Honeycomb versus uninvolved airway cells within the same fibrotic human lungs

In lungs with usual interstitial pneumonia, airway cells were laser-microdissected from two sites in each patient's formalin-fixed sections. One site is the mucus-filled honeycomb cysts embedded in dense scar. The other is morphologically intact airways in uninvolved regions. Both were analysed by label-free mass spectrometry, so the comparison is made within the same individuals.

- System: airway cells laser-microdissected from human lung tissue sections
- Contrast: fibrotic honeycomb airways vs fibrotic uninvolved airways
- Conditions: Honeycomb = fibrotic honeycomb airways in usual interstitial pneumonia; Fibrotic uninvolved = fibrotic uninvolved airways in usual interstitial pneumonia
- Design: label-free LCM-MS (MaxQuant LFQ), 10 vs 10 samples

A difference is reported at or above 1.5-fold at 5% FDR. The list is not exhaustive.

Of 1666 proteins compared, 30 were higher and 4 lower in “Honeycomb” than in “Fibrotic uninvolved”.

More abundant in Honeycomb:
MUC5AC (Mucin-5AC): 64×; MUC5B (Mucin-5B): 22×; BPIFB1 (BPI fold-containing family B member 1): 18×; S100P (Protein S100-P): 8.5×; LCN2 (Neutrophil gelatinase-associated lipocalin): 5×; JCHAIN (Immunoglobulin J chain): 3.3×; SLPI (Antileukoproteinase): 3.1×; CTSC (Dipeptidyl peptidase 1): 3.1×; ADH1C (Alcohol dehydrogenase 1C): 3.1×.
RAB3D (Ras-related protein Rab-3D): 2.8×; GOLM1 (Golgi membrane protein 1): 2.6×; PIGR (Polymeric immunoglobulin receptor): 2.5×; ALDH3A1 (Aldehyde dehydrogenase, dimeric NADP-preferring): 2.5×; ASS1 (Argininosuccinate synthase): 2.5×; LGALS3BP (Galectin-3-binding protein): 2.3×; AGR2 (Anterior gradient protein 2 homolog): 2×; SORD (Sorbitol dehydrogenase): 2×; NHERF1 (Na(+)/H(+) exchange regulatory cofactor NHE-RF1): 1.9×.
TXNDC5 (Thioredoxin domain-containing protein 5): 1.9×; GFPT1 (Glutamine--fructose-6-phosphate aminotransferase [isomerizing] 1): 1.8×; TM9SF2 (Transmembrane 9 superfamily member 2): 1.7×; HYOU1 (Hypoxia up-regulated protein 1): 1.7×; GFUS (GDP-L-fucose synthase): 1.7×; PFKP (ATP-dependent 6-phosphofructokinase, platelet type): 1.7×; P4HB (Protein disulfide-isomerase): 1.7×; CMPK1 (UMP-CMP kinase): 1.6×; HDLBP (Vigilin): 1.6×.
CKAP4 (Cytoskeleton-associated protein 4): 1.6×; PSME2 (Proteasome activator complex subunit 2): 1.6×; GSN (Gelsolin): 1.6×.

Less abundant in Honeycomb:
TTC21B (Tetratricopeptide repeat protein 21B): 2.4×; H1-0 (Histone H1.0): 2×; IFT57 (Intraflagellar transport protein 57 homolog): 1.8×; CCDC13 (Coiled-coil domain-containing protein 13): 1.6×.

Many of the increases are secretory-cell and mucus proteins: MUC5AC, MUC5B, BPIFB1, SLPI, LCN2, PIGR and AGR2, along with ER folding enzymes such as P4HB and TXNDC5. The few decreases include the intraflagellar transport proteins TTC21B and IFT57, which are needed to build cilia.